## LOC100787866 – FAS1 domain-containing protein in Glycine max [I1L6T4]

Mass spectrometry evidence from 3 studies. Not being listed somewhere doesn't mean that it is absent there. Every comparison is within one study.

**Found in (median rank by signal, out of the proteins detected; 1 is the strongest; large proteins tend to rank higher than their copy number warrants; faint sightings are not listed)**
* root [#570 of 5500 (1 study)]
* tofu [#690 of 1300 (1 study)]
* radicle [#1600 of 3100 (1 study)]